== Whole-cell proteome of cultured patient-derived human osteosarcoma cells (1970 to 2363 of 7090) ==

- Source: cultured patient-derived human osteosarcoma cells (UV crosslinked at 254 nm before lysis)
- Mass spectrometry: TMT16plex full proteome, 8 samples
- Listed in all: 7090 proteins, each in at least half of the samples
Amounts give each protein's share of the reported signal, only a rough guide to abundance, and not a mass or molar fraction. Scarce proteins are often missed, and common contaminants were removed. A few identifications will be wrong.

1970. AGO2 | 0.014%
1971. SNX18 | 0.014%
1972. SH3GLB2 | 0.014%
1973. LIG3 | 0.014%
1974. YES1 | 0.014%
1975. CPSF3 | 0.014%
1976. PDCD6 | 0.014%
1977. BRIX1 | 0.014%
1978. CHD3 | 0.014%
1979. ITSN2 | 0.014%
1980. ARFGAP3 | 0.014%
1981. ANKLE2 | 0.014%
1982. MDC1 | 0.014%
1983. INTS13 | 0.014%
1984. TAP2 | 0.014%
1985. FTO | 0.014%
1986. KIF14 | 0.014%
1987. INF2 | 0.014%
1988. GBP1 | 0.014%
1989. MRPS35 | 0.014%
1990. ZNF622 | 0.014%
1991. CDC42BPA | 0.014%
1992. EXOC7 | 0.014%
1993. NT5C3A | 0.014%
1994. NUP85 | 0.014%
1995. PTPN12 | 0.014%
1996. PLXNA1 | 0.014%
1997. MYG1 | 0.014%
1998. FXR2 | 0.014%
1999. VIRMA | 0.014%
2000. SYNM | 0.014%
2001. RPS6KA1 | 0.014%
2002. SPRYD4 | 0.014%
2003. SLIRP | 0.014%
2004. M6PR | 0.014%
2005. COPS5 | 0.014%
2006. UBR7 | 0.014%
2007. CPSF7 | 0.014%
2008. DAZAP1 | 0.014%
2009. OSBPL3 | 0.014%
2010. RNH1 | 0.014%
2011. CHTOP | 0.014%
2012. ARHGAP5 | 0.014%
2013. ACAN | 0.014%
2014. GPX8 | 0.014%
2015. RPL10 | 0.014%
2016. ARFGAP1 | 0.014%
2017. NDUFA4 | 0.014%
2018. CEP55 | 0.014%
2019. ARFGEF1 | 0.014%
2020. MTPAP | 0.014%
2021. MED1 | 0.014%
2022. TRMT1L | 0.014%
2023. PPIE | 0.014%
2024. CLNS1A | 0.014%
2025. ZCCHC8 | 0.014%
2026. IPO8 | 0.014%
2027. SMC5 | 0.014%
2028. WDR33 | 0.014%
2029. PRDX5 | 0.014%
2030. TM9SF3 | 0.014%
2031. RWDD1 | 0.014%
2032. APP | 0.014%
2033. DNAJB1 | 0.014%
2034. KIF2C | 0.014%
2035. SLC25A12 | 0.014%
2036. TRMT6 | 0.014%
2037. LIG1 | 0.014%
2038. ANXA3 | 0.014%
2039. CDK16 | 0.013%
2040. ANAPC7 | 0.013%
2041. PAM16 | 0.013%
2042. NCEH1 | 0.013%
2043. RNMT | 0.013%
2044. RPS20 | 0.013%
2045. MPST | 0.013%
2046. PPP1R8 | 0.013%
2047. FPGT | 0.013%
2048. RAVER1 | 0.013%
2049. PDXK | 0.013%
2050. VWA8 | 0.013%
2051. ARFGEF2 | 0.013%
2052. SAMD9 | 0.013%
2053. SEC23B | 0.013%
2054. AFAP1 | 0.013%
2055. TKFC | 0.013%
2056. OSBPL9 | 0.013%
2057. ERAP2 | 0.013%
2058. COMMD1 | 0.013%
2059. METAP2 | 0.013%
2060. DUS3L | 0.013%
2061. MRPS34 | 0.013%
2062. EGFR | 0.013%
2063. FAM114A2 | 0.013%
2064. ITGA6 | 0.013%
2065. KRR1 | 0.013%
2066. UBA5 | 0.013%
2067. TP53I3 | 0.013%
2068. RABL6 | 0.013%
2069. LEMD2 | 0.013%
2070. PCF11 | 0.013%
2071. RBBP6 | 0.013%
2072. EPHX1 | 0.013%
2073. LMF2 | 0.013%
2074. PARN | 0.013%
2075. LIMS1 | 0.013%
2076. CC2D1B | 0.013%
2077. POLR1C | 0.013%
2078. PGM2L1 | 0.013%
2079. SYPL1 | 0.013%
2080. RFC1 | 0.013%
2081. HDAC1 | 0.013%
2082. SOS1 | 0.013%
2083. CDC40 | 0.013%
2084. SCRN1 | 0.013%
2085. SNRPF | 0.013%
2086. CCDC50 | 0.013%
2087. ARHGAP35 | 0.013%
2088. GTF2F1 | 0.013%
2089. PDPR | 0.013%
2090. STK38 | 0.013%
2091. CCNB1 | 0.013%
2092. RELCH | 0.013%
2093. RBM15 | 0.013%
2094. ELP3 | 0.013%
2095. EFHD2 | 0.013%
2096. ABCF3 | 0.013%
2097. TRIOBP | 0.013%
2098. CPT1A | 0.013%
2099. GNL1 | 0.013%
2100. CLPP | 0.013%
2101. CD2BP2 | 0.013%
2102. KRT18 | 0.013%
2103. CAB39 | 0.013%
2104. FSTL1 | 0.013%
2105. QDPR | 0.013%
2106. ADAM10 | 0.013%
2107. TRAPPC8 | 0.013%
2108. ATP13A1 | 0.013%
2109. PHKB | 0.013%
2110. AK1 | 0.013%
2111. GYG1 | 0.013%
2112. ADRM1 | 0.013%
2113. TAB1 | 0.013%
2114. KMT2A | 0.013%
2115. HTT | 0.013%
2116. CTSA | 0.013%
2117. USP13 | 0.013%
2118. PPP1CB | 0.013%
2119. PDE4DIP | 0.013%
2120. SNRPB2 | 0.013%
2121. GTF2E2 | 0.013%
2122. TBC1D9B | 0.013%
2123. COPE | 0.013%
2124. ZC3H7A | 0.013%
2125. APPL1 | 0.013%
2126. CFDP1 | 0.013%
2127. STT3B | 0.013%
2128. LARP4 | 0.013%
2129. ATP5IF1 | 0.013%
2130. ALDH3A2 | 0.013%
2131. EFHD1 | 0.013%
2132. LMAN2L | 0.013%
2133. NUP35 | 0.013%
2134. CAPN7 | 0.013%
2135. PPM1A | 0.013%
2136. NOP53 | 0.013%
2137. CDK5RAP3 | 0.013%
2138. SUN1 | 0.013%
2139. NACA | 0.013%
2140. PAPOLA | 0.013%
2141. STRIP1 | 0.013%
2142. MRPL49 | 0.013%
2143. PPP4R1 | 0.013%
2144. CHD8 | 0.013%
2145. PTGFRN | 0.013%
2146. EIF2B4 | 0.013%
2147. KIFBP | 0.013%
2148. INTS7 | 0.013%
2149. CHD1L | 0.013%
2150. STK39 | 0.013%
2151. NCOA5 | 0.013%
2152. HSPA2 | 0.013%
2153. PPM1B | 0.013%
2154. URB1 | 0.013%
2155. TSNAX | 0.013%
2156. PRKCI | 0.013%
2157. MYO18A | 0.013%
2158. ADD1 | 0.013%
2159. ITCH | 0.013%
2160. GGCX | 0.013%
2161. ATAD1 | 0.013%
2162. S100A10 | 0.013%
2163. MRPL45 | 0.013%
2164. PMM2 | 0.013%
2165. SAMHD1 | 0.013%
2166. FYCO1 | 0.013%
2167. ATP6AP1 | 0.013%
2168. MAIP1 | 0.013%
2169. CNPY3 | 0.013%
2170. MRPL27 | 0.013%
2171. CC2D1A | 0.012%
2172. UBA3 | 0.012%
2173. DECR1 | 0.012%
2174. MRPL38 | 0.012%
2175. CHMP2B | 0.012%
2176. MAP3K4 | 0.012%
2177. LYPLAL1 | 0.012%
2178. ZPR1 | 0.012%
2179. TTN | 0.012%
2180. TRIP6 | 0.012%
2181. PAK1 | 0.012%
2182. PEX14 | 0.012%
2183. SERPINB1 | 0.012%
2184. AKAP1 | 0.012%
2185. PCYT1A | 0.012%
2186. SUGP1 | 0.012%
2187. PXN | 0.012%
2188. VPS53 | 0.012%
2189. DCUN1D5 | 0.012%
2190. RRP7A | 0.012%
2191. GOLGA1 | 0.012%
2192. APPL2 | 0.012%
2193. SMARCA2 | 0.012%
2194. TMTC3 | 0.012%
2195. EPS15 | 0.012%
2196. PI4K2A | 0.012%
2197. NUB1 | 0.012%
2198. PRKG1 | 0.012%
2199. MAP4K4 | 0.012%
2200. GPSM1 | 0.012%
2201. BAIAP2 | 0.012%
2202. CLCC1 | 0.012%
2203. OPTN | 0.012%
2204. CHMP7 | 0.012%
2205. PBDC1 | 0.012%
2206. WDR48 | 0.012%
2207. PFDN1 | 0.012%
2208. VPS4B | 0.012%
2209. STRN3 | 0.012%
2210. PPP1R7 | 0.012%
2211. ENPP1 | 0.012%
2212. OXA1L | 0.012%
2213. CMSS1 | 0.012%
2214. POFUT1 | 0.012%
2215. MAPK14 | 0.012%
2216. ATAD3A | 0.012%
2217. FLOT1 | 0.012%
2218. SRSF11 | 0.012%
2219. EARS2 | 0.012%
2220. SRSF2 | 0.012%
2221. AIP | 0.012%
2222. TMED3 | 0.012%
2223. TMED5 | 0.012%
2224. DPF2 | 0.012%
2225. FLOT2 | 0.012%
2226. PALS1 | 0.012%
2227. UTP18 | 0.012%
2228. AKT1 | 0.012%
2229. C9orf78 | 0.012%
2230. ECI1 | 0.012%
2231. MARK2 | 0.012%
2232. SNTB2 | 0.012%
2233. COG4 | 0.012%
2234. CLPB | 0.012%
2235. SH3BGRL | 0.012%
2236. KIAA1143 | 0.012%
2237. TPMT | 0.012%
2238. RPUSD2 | 0.012%
2239. ILVBL | 0.012%
2240. BLVRA | 0.012%
2241. SCYL2 | 0.012%
2242. SAP18 | 0.012%
2243. AP2A2 | 0.012%
2244. TUBA4A | 0.012%
2245. YTHDF3 | 0.012%
2246. PML | 0.012%
2247. GJA1 | 0.012%
2248. REXO4 | 0.012%
2249. POGLUT1 | 0.012%
2250. TRIP13 | 0.012%
2251. PARVA | 0.012%
2252. TRAPPC12 | 0.012%
2253. TASOR | 0.012%
2254. SUN2 | 0.012%
2255. SETDB1 | 0.012%
2256. PSPH | 0.012%
2257. SUCLG1 | 0.012%
2258. RBM3 | 0.012%
2259. ADPRS | 0.012%
2260. CNOT10 | 0.012%
2261. BAG5 | 0.012%
2262. SHCBP1 | 0.012%
2263. EEF2K | 0.012%
2264. TIMM23 | 0.012%
2265. BPNT2 | 0.012%
2266. TPP1 | 0.012%
2267. NADK2 | 0.012%
2268. PURA | 0.012%
2269. ATL2 | 0.012%
2270. RPL35 | 0.012%
2271. ECHDC1 | 0.012%
2272. VAPB | 0.012%
2273. TIMP3 | 0.012%
2274. LCMT1 | 0.012%
2275. RAB11FIP5 | 0.012%
2276. TACC3 | 0.012%
2277. FARP1 | 0.012%
2278. THADA | 0.012%
2279. GLYR1 | 0.012%
2280. GNA11 | 0.012%
2281. AGK | 0.012%
2282. DCLK1 | 0.012%
2283. TNRC6B | 0.012%
2284. HERC1 | 0.012%
2285. NF2 | 0.012%
2286. RETSAT | 0.012%
2287. NFS1 | 0.012%
2288. NSD2 | 0.012%
2289. VPS11 | 0.012%
2290. NAGK | 0.012%
2291. ALCAM | 0.012%
2292. SCAMP1 | 0.012%
2293. TST | 0.012%
2294. MSTO1 | 0.012%
2295. MAPKAPK2 | 0.012%
2296. MFN2 | 0.012%
2297. SCO2 | 0.012%
2298. BAIAP2L1 | 0.012%
2299. PHF3 | 0.012%
2300. ARIH1 | 0.012%
2301. LCLAT1 | 0.012%
2302. AUP1 | 0.012%
2303. ISG15 | 0.012%
2304. NNMT | 0.012%
2305. DHX33 | 0.012%
2306. CHMP2A | 0.012%
2307. TRAF2 | 0.012%
2308. PCMT1 | 0.012%
2309. CBR3 | 0.012%
2310. SH3PXD2A | 0.012%
2311. POLDIP2 | 0.012%
2312. NDUFS7 | 0.012%
2313. CRAT | 0.012%
2314. TBL2 | 0.012%
2315. UBR1 | 0.012%
2316. ILKAP | 0.011%
2317. SRSF10 | 0.011%
2318. EXOSC8 | 0.011%
2319. PFDN6 | 0.011%
2320. DDX19A | 0.011%
2321. ABHD12 | 0.011%
2322. SMG8 | 0.011%
2323. TP53RK | 0.011%
2324. ASAP2 | 0.011%
2325. RAPH1 | 0.011%
2326. UBFD1 | 0.011%
2327. LANCL1 | 0.011%
2328. TXLNG | 0.011%
2329. PLK1 | 0.011%
2330. ABI1 | 0.011%
2331. TAP1 | 0.011%
2332. SRBD1 | 0.011%
2333. CYB5R1 | 0.011%
2334. PIGT | 0.011%
2335. SURF6 | 0.011%
2336. STAM2 | 0.011%
2337. POLR3A | 0.011%
2338. NCAPD3 | 0.011%
2339. MAPK3 | 0.011%
2340. CWC22 | 0.011%
2341. STAT6 | 0.011%
2342. UBE2S | 0.011%
2343. PCNP | 0.011%
2344. GRWD1 | 0.011%
2345. RP2 | 0.011%
2346. BCAS2 | 0.011%
2347. AAK1 | 0.011%
2348. PHIP | 0.011%
2349. NOC4L | 0.011%
2350. WDR82 | 0.011%
2351. RTN1 | 0.011%
2352. CWC27 | 0.011%
2353. HIP1 | 0.011%
2354. PSMD9 | 0.011%
2355. AK4 | 0.011%
2356. MRPL9 | 0.011%
2357. HDGFL2 | 0.011%
2358. PDLIM4 | 0.011%
2359. PIK3R1 | 0.011%
2360. TTC9C | 0.011%
2361. LIN7C | 0.011%
2362. TBK1 | 0.011%
2363. CTPS2 | 0.011%